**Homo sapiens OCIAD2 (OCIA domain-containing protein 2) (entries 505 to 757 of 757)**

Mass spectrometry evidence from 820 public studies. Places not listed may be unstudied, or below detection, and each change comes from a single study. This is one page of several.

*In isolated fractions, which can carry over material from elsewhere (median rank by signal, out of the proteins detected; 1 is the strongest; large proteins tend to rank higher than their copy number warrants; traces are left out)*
* pancreatic cancer cell lines, nucleus: no. 160 of 2800 (1 study)
* HCT116 cells, mitochondria: no. 130 of 1900 (2 studies, 130 to 140)
* umbilical vein endothelial cells, mitochondria: no. 260 of 2900 (1 study)
* neuroblastoma xenograft, plasma membrane: no. 360 of 4300 (1 study)
* HCT116 cells, membranes: no. 300 of 2400 (1 study)
* umbilical vein endothelial cells, mitochondria (Homo sapiens with Acinetobacter baumannii): no. 330 of 2600 (1 study)
* U2OS cells, nucleus: no. 260 of 1600 (1 study)
* kidney tubulointerstitium, cellular fraction: no. 300 of 2000 (1 study)
* NCI-H358 cells in decellularized lung scaffold, extracellular matrix extract (Homo sapiens with Rattus norvegicus): no. 370 of 3000 (1 study)
* Jurkat cells, SMA-resistant membranes: no. 310 of 1500 (1 study)
* P493-6 cells, membranes: no. 420 of 2700 (1 study)
* HCT116 cells, nucleus: no. 600 of 4700 (1 study)
* glomerulus, cellular fraction: no. 450 of 2300 (1 study)
* HEK293 cells, mitochondria: no. 700 of 5200 (4 studies, 630 to 1100)
* SH-SY5Y cells, plasma membrane: no. 680 of 4600 (1 study)
* MDA-MB-231 cells, nucleus: no. 710 of 4600 (1 study)
* N/TERT keratinocytes, cell surface: no. 570 of 2800 (1 study)
* kidney organoids, cellular fraction: no. 700 of 4100 (1 study)
* liver, low-speed pellet: no. 690 of 3600 (1 study)
* glioblastoma cells, mitochondria-associated membranes: no. 1000 of 7500 (1 study)
* PNT2 cells, membranes: no. 680 of 3000 (1 study)
* kidney organoids, extracellular matrix: no. 740 of 3500 (1 study)
* U2OS cells, chromatin: no. 820 of 4100 (2 studies, 230 to 1400)
* IMR-5 cells, plasma membrane: no. 880 of 4500 (1 study)
* MDA-MB-231 cells, membranes: no. 870 of 4300 (1 study)
* 16HBE14o- cells, microvesicles: no. 830 of 3800 (1 study)
* Kelly cells, plasma membrane: no. 790 of 3400 (1 study)
* engineered vascular tissue, soluble extract: no. 1300 of 8100 (1 study)
* U2OS cells, microtubule-enriched residue: no. 800 of 2800 (1 study)
* SHEP21N cells, membranes: no. 860 of 3200 (1 study)
* RPE1 cells, chromatin: no. 1000 of 4600 (1 study)
* liver, microsomes: no. 1000 of 3800 (1 study)
* IMR-90 cells, insoluble fraction: no. 1500 of 7300 (1 study)
* IMR-90 cells, soluble fraction: no. 1600 of 7100 (1 study)

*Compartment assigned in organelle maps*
* mitochondrion: U2OS cells, NCI-H1568 cells, NCI-H1975 cells, NCI-H2009 cells, NCI-H727 cells, Flp-In 293 cells, MRC-5 cells, fibroblasts, liver, SGBS adipocytes, THP-1 cells, iNeurons, A549 cells

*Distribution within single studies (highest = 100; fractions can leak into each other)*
* kidney cancer cell lines 100, pancreas cancer cell lines 78, biliary tract cancer cell lines 58, thyroid cancer cells 56, down to soft tissue cancer cell lines 5
* RERF-LC-KJ cells 100, ABC-1 cells 20
* HCC1954 cells 100, MCF7 cells 83, HCC1937 cells 82, HCC1187 cells 62, down to LCC2 cells 37
* SUM149PT cells 100, MCF7 cells 92, HCC1143 cells 89, HCC38 cells 82, down to CAL-51 cells 50
* HCC1599 cells 100, MDA-MB-231 cells 92, SUM185PE cells 67, MDA-MB-468 cells 59, down to BT-549 cells 26
* hepatocytes 100, hepatic stellate cells 11, liver sinusoidal endothelial cells 4, Kupffer cells 1
* induced pluripotent stem cells 100, embryoid bodies 34, foreskin fibroblasts 24
* embryonic stem cells 100, embryoid bodies 83, foreskin fibroblasts 55
* embryonic stem cells 100, embryoid bodies 56, foreskin fibroblasts 48
* A-498 cells 100, Caki-2 cells 100, ACHN cells 95, Caki-1 cells 44, down to ECRF24 cells 17
* SKM-1 cells 100, HL-60 cells 90, Kasumi-1 cells 74, EOL-1 cells 73, down to KG-1 cells 11
* SK-MEL-1 cells 100, RPMI-7951 cells 17, G-361 cells 9, A375 cells 3, down to SK-MEL-3 cells 1
* COG-LL-317 cells 100, HPB-ALL cells 93, MOLT-14 cells 88, PF-382 cells 83, down to NALM-6 cells 16
* SU.86.86 cells 100, TT cells 32, KYSE-270 cells 19, COR-L24 cells 8
* PNT2 cells membranes 100, SK-BR-3 cells membranes 15, Caco-2 cells membranes 13
* CAL-33 cells 100, Jurkat cells 90, SK-N-AS cells 49
* U2OS cells 100, RPE1 cells 29, HCT116 cells 24, HEK293T cells 5
* HLE cells 100, HLF cells 84, PH5CH hepatocytes 34, HuH-1 cells 31, down to PLC/PRF/5 cells 3
* A431 cells 100, LPS141 cells 92, Jurkat cells 91, SK-MEL-147 cells 64, down to NCI-H2030 cells 5
* HPAC cells 100, AsPC-1 cells 81, Panc 10.05 cells 71, PANC-1 cells 33, down to MIA PaCa-2 cells 18
* GAMG cells 100, A549 cells 52, U2OS cells 49, LNCaP cells 46, down to HepG2 cells 1
* HLE cells 100, HLF cells 84, PH5CH cells 34, HuH-1 cells 32, down to PLC/PRF/5 cells 3
* astrocytes 100, GIN31 cells 14, GIN8 cells 10, GIN28 cells 6
* astrocytes membranes 100, GIN31 cells membranes 12, GIN8 cells membranes 9, GIN28 cells membranes 6
* JHOC-5 cells 100, NIH:OVCAR-3 cells 45, ES-2 cells 35, CaOV3 cells 32, down to IGROV1 cells 4
* MCF10A cells 100, MDA-MB-231 cells 73, BT-549 cells 2
* terminal ileum 100, proximal colon 56, distal colon 44
* fractions of MDA-MB-231 cells: motile vesicles 100, blebbisomes 84, large extracellular vesicles 36, small extracellular vesicles 1

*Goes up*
* human 22Rv1 prostate cancer cells | PeS-9 (4 µM, 4 h) vs DMSO vehicle | 1.9× (n=3)
* human A549 lung adenocarcinoma cells | bleomycin (60 ug/mL, 72 h) vs DMSO control | 2× (n=5)
* human A549 lung carcinoma cells | cisplatin vs dimethylformamide vehicle | 1.6× (n=5)
* primary human brain astrocytes cultured from healthy cortical tissue | SARS-CoV-2 infection vs mock | 1.7× (n=3)
* primary B cells isolated from human peripheral blood and cultured | EBV infection (2 days) vs uninfected | 1.5× (n=3)
* primary B cells isolated from human peripheral blood and cultured | EBV infection (4 days) vs uninfected | 1.6× (n=3)
* primary B cells isolated from human peripheral blood and cultured | EBV infection (7 days) vs uninfected | 1.5× (n=3)
* primary B cells isolated from human peripheral blood and cultured | EBV infection (14 days) vs uninfected | 1.5× (n=3)
* primary B cells isolated from human peripheral blood and cultured | EBV infection (28 days) vs uninfected | 1.7× (n=3)
* surgically resected breast tissue from patients with triple-negative breast cancer | triple-negative breast tumor vs matched adjacent non-tumor tissue | 4.3× (n=9)
* human CD4+ T cells isolated from blood and cultured in vitro | iTreg vs Th0 polarization, both at 5 days | 1.4× (n=3)
* formalin-fixed paraffin-embedded tissue from colorectal cancer patients | primary colorectal cancer tumour vs normal colon tissue | 2.5× (n=16)
* colon tissue from colorectal cancer patients | colorectal cancer tumor vs adjacent normal tissue | 1.6× (n=45)
* colorectal adenocarcinoma tissue of colorectal cancer patients vs colonic mucosa of colorectal cancer patients | colorectal adenocarcinoma vs matched benign colonic mucosa | 2.2× (n=15)
* 10-week cortical organoids differentiated from human induced pluripotent stem cells vs human induced pluripotent stem cells (UCLiOO017-A-1 line) | cortical organoids (BrainPhys medium) vs undifferentiated iPSCs | 2.7× (n=3)
* esophageal biopsies from humans | Barrett's esophagus vs normal esophagus | 3.3× (n=5)
* microdissected parenchymal regions of pancreas from pancreatic ductal adenocarcinoma patients | neoplastic parenchyma vs histologically healthy acinar parenchyma | 9.8× (n=9)
* laser-microdissected epithelial cells from human fallopian tube lesions and high-grade serous carcinoma | invasive carcinoma vs FOXJ1-negative epithelium | 2.1× (n=6)
* human GSC456 glioblastoma stem cells | YRDC knockdown vs control knockdown, both in high threonine medium | 2.1× (n=4)
* human HaCaT keratinocyte cell line | conditioned medium from UVA-irradiated NHEK vs from non-irradiated NHEK | 1.6× (n=7)
* human HAP1 cells | NAA35 knockout vs wild type | 8.1× (n=4)
* human HAP1 wild-type cells | IFNγ vs untreated | 1.5× (n=3)
* mitochondria isolated from human HEK293 cells | YME1L siRNA vs control siRNA, in wild type | 1.9× (n=3)
* mitochondria isolated from human HEK293 cells | YME1L siRNA vs control siRNA, in Tim8b knockout | 1.9× (n=3)
* human HEK293 cells | alternative oxidase expression vs none, in COX6B1 knockout cells | 2.3× (n=3, technical repeats)
* human HEK293 cells | AOX expression in COX6B1 knockout vs COX6B1 knockout | 2.1× (n=3)
* human HEK293 cells | ATP5F1B knockout vs wild type | 2.3× (n=3)
* human HEK293 wild-type cells | hypoxia (1% O2, 1 week) vs normoxia (21% O2) | 1.9× (n=3)
* human HFF-1 foreskin fibroblasts | HCMV infection (48 h) vs mock, in wild-type cells | 2.1× (n=4)
* human HFF-1 foreskin fibroblasts | HCMV infection (72 h) vs mock, in wild-type cells | 2.6× (n=4)
* human HFF-1 foreskin fibroblasts | HCMV infection (48 h) vs mock, in ZAP knockout cells | 1.5× (n=4)
* human HFF-1 foreskin fibroblasts | HCMV infection (72 h) vs mock, in ZAP knockout cells | 1.7× (n=4)
* human HFFF-TERT fibroblasts | C6L-deleted vs wild-type vaccinia virus infection (12 h) | 1.5× (n=3)
* proliferative early-passage human IMR90 lung fibroblasts | hydrogen peroxide (2 h, lysed 24 h later) vs untreated | 1.6× (n=3)
* H9 human embryonic stem cells differentiating into induced neurons by NGN2 induction | day 1 vs day 0 of neuronal differentiation | 1.8× (n=2)
* H9 human embryonic stem cells differentiating into induced neurons by NGN2 induction | day 2 vs day 0 of neuronal differentiation | 1.3× (n=2)
* day-12 induced neurons derived from human H9 embryonic stem cells | ATG12 knockout vs wild type | 2.5× (n=3)
* human iPSC-derived NGN2-induced glial-free excitatory neurons (igNeurons) differentiated from iPSCs | 9 days of differentiation vs undifferentiated iPSCs | 2.2× (n=3)
* human induced pluripotent stem cells 201B7 vs human dermal fibroblasts HDF1388 in culture | iPSC 201B7 vs parental dermal fibroblasts | 10× (n=3)
* laser-microdissected inner epidermis (excluding stratum corneum) of human skin biopsies | lesional psoriasis skin vs healthy control skin | 2.1× (n=8)
* human induced pluripotent stem cells differentiated into keratinocytes in culture | passage 0 vs day 17 of differentiation | 2× (n=5)
* human Ff-I01 iPSCs differentiated into hepatocyte-like cells in 2D culture | day 17 of differentiation vs day 0 iPSCs | 1.4× (n=2)
* human jejunal enteroids derived from adult stem cells | apical-out suspension culture vs Matrigel culture, both in differentiation medium for 6 days | 1.5× (n=4)
* human JMSU1 bladder cancer cells | erdafitinib-resistant vs parental | 2.2× (n=3)
* immortalized human KM155C25 skeletal muscle satellite cells | differentiation day 2 (48 h) vs proliferating myoblasts (day -1) | 1.4× (n=3)
* human LNCaP prostate cancer cells grown in 2D culture | apalutamide-resistant vs parental | 2× (n=3)
* lung tissue of non-small cell lung cancer patients | lung tumor vs normal tumor-adjacent tissue | 2.1× (n=25)
* membrane proteins from human lung adenocarcinoma cell lines | CL1-5 cell line vs CL1-0 cell line | quantified only in CL1-5 (n=3)
* formalin-fixed paraffin-embedded non-small cell lung cancer tissue | lung adenocarcinoma vs squamous cell carcinoma | 2.4× (n=14)
* human MCF10A cells | TGF-β1 (10 days) vs untreated | 1.8× (n=2)
* human MCF7 breast cancer cells | long-term estrogen-deprived (LTED) vs parental, both serum-starved and unstimulated | 2.6× (n=3)
* human MCF7 breast cancer cells | long-term estrogen-deprived (LTED) cells in their own estrogen-free medium vs parental cells in normal medium | 2.7× (n=3)
* human MCF7 breast cancer cells | long-term estrogen deprivation vs parental regular medium | 2.8× (n=3)
* human MDA-MB-231 breast cancer cells | palbociclib (7 days) vs DMSO, in serum-containing medium | 1.5× (n=2)
* human MDA-MB-231 breast cancer cells | palbociclib (7 days) vs DMSO, serum-free medium for the last 24 h | 1.4× (n=3)
* human NCI-H510 small cell lung cancer cells with doxycycline-inducible ONECUT2 | ONECUT2 induction with doxycycline vs uninduced | 1.7× (n=4)
* formalin-fixed paraffin-embedded pancreas tissue from people | pancreatic ductal adenocarcinoma vs normal | 4.1× (n=9)
* human PaTu-8902 pancreatic cancer cells | 500 nM brequinar (7 days) vs DMSO | 1.5× (n=3)
* human PaTu-8902 pancreatic cancer cells | 5 uM brequinar (7 days) vs DMSO | 1.7× (n=3)
* laser-microdissected cells from formalin-fixed prostate tissue of a patient with signet ring cell carcinoma | signet ring carcinoma cells vs non-cancerous epithelial cells | 9.9× (n=3)
* human induced pluripotent stem cell-derived retinal pigment epithelium monolayers | 48 h after enzymatic dissociation vs undissociated monolayer | 1.4× (n=3)
* human RPE1 cells arrested in G1 with palbociclib | enlarged cells vs contact-inhibited cells, both in palbociclib for 6 days | 1.4× (n=3)
* human SEM B-cell acute lymphoblastic leukemia cells carrying an auxin-inducible degron on CTCF | CTCF degradation by IAA (48 h) vs untreated | 2.6× (n=3)
* human SH-SY5Y neuroblastoma cells | retinoic acid (7 days) vs vehicle | 2.4× (n=3)
* human SH-SY5Y neuroblastoma cells | differentiated vs undifferentiated, wild type | 1.6× (n=3)
* human SH-SY5Y neuroblastoma cells | retinoic acid in 10% FBS for 6 days vs undifferentiated | 1.9× (n=3)
* human SH-SY5Y neuroblastoma cells | retinoic acid then retinoic acid plus TPA in 10% FBS for 6 days vs undifferentiated | 2.1× (n=3)
* human SH-SY5Y neuroblastoma cells | retinoic acid then retinoic acid plus TPA in 3% FBS for 6 days vs undifferentiated | 2.3× (n=3)
* human SH-SY5Y neuroblastoma cells | differentiation for 10 days vs undifferentiated, wild type | 2.9× (n=3)
* human SK-MEL-2 melanoma cells | CDS2 knockout vs control sgRNA | 1.7× (n=4)
* patient-derived SU-DIPGXIII diffuse midline glioma cells | FB23-2 (8 µM, 24 h) vs DMSO | 1.7× (n=3)
* human SW620 colorectal adenocarcinoma cells vs human SW480 colorectal adenocarcinoma cells | SW620 vs SW480 cells | 1.5× (n=3)
* human T-5H-FC#1 myxoid liposarcoma model cells transduced with lentiviral shRNA, grown as adherent monolayer cultures | GPX1 shRNA knockdown vs non-targeting control shRNA | 2.5× (n=3)
* intact dorsal forebrain-enriched telencephalic organoids grown from human H9 embryonic stem cells | day 60 vs day 40 | 1.5× (n=3)
* PMA-differentiated human THP-1 macrophages | MVA infection (12 h) vs mock-infected (12 h) | 1.6× (n=2)
* PMA-differentiated human THP-1 macrophages | MVA infection with cytosine arabinoside (12 h) vs mock-infected (12 h) | 1.5× (n=2)
* PMA-differentiated human THP-1 macrophages vs human THP-1 cells | PMA-differentiated M0 macrophages vs undifferentiated THP-1 monocytes | 1.8× (n=3)
* human U2OS cells | EL133 vs Bardoxolone | 1.8× (n=4)
* human WaGa Merkel cell carcinoma cells | TA shRNA knockdown vs no knockdown, both with doxycycline for 9 days | 1.6× (n=3)

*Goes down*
* human 22Rv1 prostate cancer cells vs human RWPE-1 benign prostate epithelial cells | 22Rv1 prostate cancer cells vs benign RWPE-1 cells, both in MEM | 3.2× (n=3)
* brain organoids derived from human induced pluripotent stem cells | prototypic OROV BeAn infection vs mock | 2.3× (n=3)
* brain organoids derived from human induced pluripotent stem cells | novel reassortant OROV infection vs mock | 1.9× (n=3)
* human BT-549 breast cancer cells vs human MCF-10A breast epithelial cells | BT-549 triple-negative breast cancer cells vs non-tumorigenic MCF-10A cells | 53× (n=9)
* human Calu-3 cells | SARS-CoV-2 infection (24 h) vs mock | 1.8× (n=3)
* human cerebral organoids derived from stem cells | day 25 vs day 0 of differentiation | 2.4× (n=4)
* human cerebral organoids derived from stem cells | day 43 vs day 0 of differentiation | 3.1× (n=4)
* human cerebral organoids derived from stem cells | day 70 vs day 0 of differentiation | 3.9× (n=4)
* human cerebral organoids derived from stem cells | day 120 vs day 0 of differentiation | 5.2× (n=4)
* human neocortex-derived neuroepithelial stem cell cultures | 30 days of differentiation vs undifferentiated stem cells | 5.9× (n=3)
* human neocortex-derived neuroepithelial stem cell cultures | 60 days of differentiation vs undifferentiated stem cells | 5× (n=3)
* human neocortex-derived neuroepithelial stem cell cultures | 90 days of differentiation vs undifferentiated stem cells | 6.4× (n=3)
* human neocortex-derived neuroepithelial stem cell cultures | 120 days of differentiation vs undifferentiated stem cells | 6.3× (n=2)
* embryoid bodies differentiated from human hi12 iPSCs vs human hi12 induced pluripotent stem cells | embryoid bodies vs iPSCs | 3× (n=3)
* embryoid bodies differentiated from human HS980 embryonic stem cells vs human HS980 embryonic stem cells | embryoid body differentiation vs undifferentiated stem cells | 1.8× (n=3)
* human HCT116 colorectal cancer cells | BRG1 knockout after 8 months vs early time point | 1.7× (n=2)
* human HEK293 cells | MRPS27 knockout vs wild type | 1.9× (n=4)
* human HEK293 cells | MRPS31 knockout vs wild type | 1.8× (n=4)
* human HEK293 cells | BI03058451 (1 µM, 24 h) vs DMSO | 1.5× (n=3)
* human HEK293 cells | cycloheximide (100 µg/ml, 24 h) vs DMSO | 1.6× (n=3)
* human HEK293 cells | CC-885 (1 µM, 24 h) vs DMSO | 1.4× (n=3)
* human HEK cells with inducible His-tagged SPG7 | doxycycline-induced SPG7 E409Q vs uninduced (DMSO) | 1.6× (n=5)
* immature hepatocytes (day 16 of differentiation) derived from human embryonic stem cells | HNF4A DNA-binding domain deletion vs wild type, at day 16 | 5.2× (n=4)
* human HT-29 colorectal adenocarcinoma cells | 25 µM mitragynine (24 h) vs DMSO vehicle | 1.8× (n=5)
* human HT-29 colorectal adenocarcinoma cells | 50 µM mitragynine (24 h) vs DMSO vehicle | 2× (n=5)
* human IMR90 lung fibroblasts | replicative senescent vs proliferative cells | 1.9× (n=4)
* induced hepatocytes differentiated from human iPSCs in culture vs human induced pluripotent stem cells | induced hepatocytes vs iPSCs, both control | 2.2× (n=5)
* H9 human embryonic stem cells differentiating into induced neurons by NGN2 induction | day 4 vs day 0 of neuronal differentiation | 1.5× (n=2)
* H9 human embryonic stem cells differentiating into induced neurons by NGN2 induction | day 6 vs day 0 of neuronal differentiation | 3.1× (n=2)
* H9 human embryonic stem cells differentiating into induced neurons by NGN2 induction | day 8 vs day 0 of neuronal differentiation | 2× (n=2)
* H9 human embryonic stem cells differentiating into induced neurons by NGN2 induction | day 10 vs day 0 of neuronal differentiation | 2.3× (n=2)
* H9 human embryonic stem cells differentiating into induced neurons by NGN2 induction | day 12 vs day 0 of neuronal differentiation | 2.9× (n=2)
* human iPSC-derived cells carrying doxycycline-inducible NGN2, cultured feeder-free | day 7 of neuronal induction vs undifferentiated iPSCs | 1.8× (n=3)
* human induced pluripotent stem cells differentiated into keratinocytes in culture | day 17 of differentiation vs day 0 | 1.5× (n=5)
* human KOLF2.1J iPSCs differentiated into neurons in culture | day 3 of neuronal differentiation vs undifferentiated iPSCs | 3.7× (n=5)
* human KOLF2.1J iPSCs differentiated into neurons in culture | day 10 of neuronal differentiation vs undifferentiated iPSCs | 1.6× (n=5)
* human Ff-I01 iPSCs differentiated into hepatocyte-like cells in 2D culture | day 4 of differentiation vs day 0 iPSCs | 1.7× (n=2)
* human Ff-I01 iPSCs differentiated into hepatocyte-like cells in 2D culture | day 7 of differentiation vs day 0 iPSCs | 1.3× (n=3)
* human Ff-I01 iPSCs differentiated into hepatocyte-like cells in 2D culture | day 11 of differentiation vs day 0 iPSCs | 1.5× (n=3)
* human Ff-I01 iPSCs differentiated into hepatocyte-like cells in 2D culture | day 13 of differentiation vs day 0 iPSCs | 1.4× (n=3)
* human JeKo-1 mantle cell lymphoma cells with CRISPR activation | CTL019 CAR-T cells (3 days) vs no CAR-T cells, non-targeting control | 2.3× (n=3)
* adjacent non-tumour kidney tissue from patients with chromophobe renal cell carcinoma | chromophobe renal cell carcinoma tumour vs adjacent healthy kidney tissue | 8.8× (n=10)
* iPSC-derived kidney organoids at day 20 of differentiation | hypoxia (1% O2, 48 h) vs normoxia at day 20 | 2× (n=4)
* liver tissue from patients with hepatocellular carcinoma | hepatocellular carcinoma tumor vs adjacent non-tumor tissue | 3.8× (n=124)
* liver tissue of hepatocellular carcinoma patients | hepatocellular carcinoma tumor vs matched adjacent non-tumor tissue | 2.6× (n=8)
* formalin-fixed paraffin-embedded liver tissue from patients with hepatocellular carcinoma | lymphocyte-rich hepatocellular carcinoma vs adjacent normal tissue | 2.1× (n=13)
* RIPA-soluble protein fraction of human liver tissue | severe alcohol-related hepatitis vs healthy liver | 1.8× (n=11)
* early-stage non-small cell lung cancer tumours | squamous cell carcinoma vs adenocarcinoma | 1.6× (n=32)
* primary non-small cell lung tumours from patients | squamous cell carcinoma vs adenocarcinoma | 3.4× (n=24)
* human MCF7 breast cancer cells | STARD7 shRNA knockdown vs control shRNA | 1.7× (n=3)
* human MDA-MB-231 triple-negative breast cancer cells | TR-57 (150 nM, 48 h) vs DMSO vehicle | 1.9× (n=11)
* human MDA-MB-435 cells | CPYPP (10 µM, 24 h) vs untreated | 1.8× (n=2)
* human MM.1S multiple myeloma cells | E14 (1 µM, 18 h) vs DMSO | 4× (n=4)
* 3D neural stem cell spheroids derived from human SBAD2 iPSCs by neural induction vs human SBAD2 induced pluripotent stem cells | day 21 neural stem cells vs day 0 iPSCs | 3.3× (n=5)
* human OE33 oesophageal adenocarcinoma cells | radioresistant OE33R vs parental radiosensitive OE33P | 2.1× (n=4)
* Triton X-100 soluble fraction of human pancreatic islets | CDDO vs DMSO vehicle | 2.8× (n=4)
* patient-derived glioblastoma cell lines grown as neurospheres | CHI3L1 overexpression vs empty vector | 21× (n=5)
* human RD-ES Ewing sarcoma cells with doxycycline-inducible EWSR1-FLI1 shRNA | doxycycline-induced EWSR1-FLI1 knockdown vs untreated | 1.6× (n=3)
* in vitro differentiated human SGBS adipocytes | 10 µM TBBPA vs DMSO (8 days) | 2.7× (n=4)
* in vitro differentiated human SGBS adipocytes | 10 µM TCBPA vs DMSO (8 days) | 1.7× (n=4)
* human pluripotent stem cells differentiating into cerebral organoids | 8 days vs 0 min of differentiation | 1.3× (n=4)
* human SUM159 breast cancer cells | MZ1-resistant vs parental | 5.3× (n=4)
* human SW1222 colorectal cancer cells | acidic pH 6.4 vs pH 7.4, both in hypoxia | 1.6× (n=3)
* human U2OS cells | Bardoxolone vs DMSO | 1.9× (n=4)
* human WERI-RB1 retinoblastoma cells | etoposide-resistant WERI-ETOR vs parental WERI-RB1 | 5× (n=5)

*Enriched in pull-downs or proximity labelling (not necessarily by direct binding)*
* anti-GFP pull-downs from human ERCC1-deficient cells expressing GFP constructs | GFP-ERCC1 pull-down vs GFP alone, untreated | 2.9× (n=4)
* anti-GFP pull-downs from human ERCC1-deficient cells expressing GFP constructs | GFP-ERCC1 R156W pull-down vs GFP alone, after UV | 3× (n=4)
* neutravidin pull-downs of clicked probe-labeled proteins from human epithelial cancer cells | x-alk-IAA probe with UV vs DMSO vehicle | 3.6× (n=4)
* neutravidin pull-downs of clicked probe-labeled proteins from human epithelial cancer cells | x-alk-IAA probe with UV vs without UV | 8.1× (n=4)
* neutravidin pull-downs of clicked probe-labeled proteins from human epithelial cancer cells | x-alk-TA probe with UV vs without UV | quantified only in x-alk-TA UV (n=4)
* immunoprecipitates from human HCT116 colon carcinoma cells | anti-p62 immunoprecipitation vs IgG control, parental cells with bafilomycin A1 | quantified only in WT p62 BafA1 (n=4)
* immunoprecipitates from human HCT116 colon carcinoma cells | anti-p62 immunoprecipitation vs IgG control, trisomy 13 cells with bafilomycin A1 | 2.5× (n=4)
* anti-FLAG pull-downs from human HEK293 cells | Flag-OCIAD2 pull-down vs control | 71× (n=3)
* anti-His pull-downs from human HEK293T Flp-In T-REx cells after DSP cross-linking and digitonin lysis | AFG3L2-His pull-down vs cells without His-tagged bait | 8.4× (n=4)
* anti-His pull-downs from human HEK293T Flp-In T-REx cells after DSP cross-linking and digitonin lysis | AFG3L2 E408Q-His pull-down vs cells without His-tagged bait | 6× (n=4)
* anti-V5 immunoprecipitates from human HK-2 cells overexpressing FRMD3-V5 vs anti-V5 immunoprecipitates from human HK-2 cells transduced with empty vector | FRMD3-V5 anti-V5 pull-down vs empty vector anti-V5 pull-down | quantified only in FRMD3-V5 IP (n=3)
* human Group 3 medulloblastoma cells | NDP52 IP vs control IP, both irradiated | 2.5× (n=3)
* streptavidin pull-downs from human cells with doxycycline-induced NRAS Q61R expression after 14 days of senescence induction | 673A-MA probe pull-down vs DMSO no-probe control | 6.2× (n=4)
* anti-V5 pull-downs from human OVCAR5 ovarian cancer cells | V5-CT45 pull-down vs V5 alone | quantified only in OVCAR5 V5-CT45 (n=3)
* streptavidin pull-downs from human RAMOS cells labelled in cells with an alkyne probe | probe 12 pull-down vs DMSO | quantified only in acrylamide probe 12 (n=3)
* anti-GFP pull-downs from human U2OS cells | GFP-VPS4a pull-down vs GFP control pull-down | quantified only in VPS4a bait (n=3)
* APEX2 proximity-labelling streptavidin pull-downs from human U2OS Flp-In T-REx cells expressing mitochondria-anchored FRB-FIS1 | APEX2-ULK1-K46I vs APEX2 alone, both tethered to mitochondria | 3.6× (n=3)

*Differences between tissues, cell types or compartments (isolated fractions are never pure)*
* extracellular vesicles isolated by density gradient from postmortem brain tissue of individuals with Alzheimer's disease | density fraction 7 (mitochondria-enriched EVs) vs fraction 4 (endo-lysosomal-enriched EVs) | 8.9× higher (n=8)
* FACS-sorted T cell populations from peripheral blood of healthy adult volunteers | MAIT cells vs non-MAIT CD3+ T cells | 2× lower (n=3)
* Homo sapiens CD4+ T cells | membrane/organelle fraction vs cytosol, resting cells | 7× higher (n=3)
* cortical brain tissue of healthy adult humans | isolated cerebral vessels vs bulk cortical tissue | 5.3× higher (n=4)
* Homo sapiens | cultured fibroblasts vs cultured keratinocytes | 23× lower (n=5)
* Homo sapiens | embryonic stem cells vs foreskin fibroblasts | quantified only in hESCs (n=3)
* Homo sapiens | fibroblasts vs embryonic stem cells | 8× lower (n=3)
* Homo sapiens | fibroblasts vs iPSCs | 4.2× lower (n=3)
* Homo sapiens | foreskin fibroblasts vs H9 embryonic stem cells | 1.8× lower (n=3)
* Homo sapiens | foreskin fibroblasts vs HS980 embryonic stem cells | 2.1× lower (n=3)
* Homo sapiens | hepatic stellate cells vs hepatocytes | 8.7× lower (n=3)
* Homo sapiens | HepG2 cells vs PH5CH hepatocytes | quantified only in PH5CH (n=3)
* Homo sapiens | HLE cells vs PH5CH hepatocytes | 2.9× higher (n=3)
* Homo sapiens | HUVECs vs iPSCs | 2.4× higher (n=3)
* Homo sapiens | hiPS cells vs HEK293 cells, both carrying inducible KRAB-dCas9 | 430× higher (n=3)
* Homo sapiens | KURAMOCHI vs NIHOVCAR3 cells | 6.3× lower (n=6)
* Homo sapiens | KURAMOCHI vs CAOV3 cells | 4.5× lower (n=6)
* Homo sapiens | liver sinusoidal endothelial cells vs hepatocytes | 23× lower (n=3)
* Homo sapiens | MCF-7 vs HEK293 cells | 1.8× higher (n=3)
* extracellular vesicles from human MDA-MB-231 breast cancer cells | MoVes vs small EVs | 140× higher (n=3)
* Homo sapiens | hSYN1::dTomato+ neurons vs SOX2::EGFP+ progenitors at day 40 | 2.5× higher (n=3)
* Homo sapiens | hSYN1::dTomato+ neurons vs SOX2::EGFP+ progenitors at day 60 | 2.9× higher (n=3)
* Homo sapiens | hSYN1::dTomato+ neurons vs SOX2::EGFP+ progenitors at day 90 | 2.5× higher (n=3)
* Homo sapiens | hSYN1::dTomato+ neurons vs SOX2::EGFP+ progenitors at day 120 | 2.5× higher (n=3)
* Homo sapiens | ductal organoids vs exocrine tissue | 3.7× higher (n=2)
* Homo sapiens | islets vs exocrine tissue, non-pregnant | 2× higher (n=6)
* Homo sapiens | stroma vs tumor epithelium | 9.4× lower (n=15)
* Homo sapiens | SCC-25 cells vs HSC-6 cells | 2× lower (n=3)

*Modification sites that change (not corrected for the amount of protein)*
* K41 acetylation (Q56VL3): human HAP1 cells | HDAC3 knockout with catalytically inactive HDAC3 vs wild type | 1.6× higher (n=3)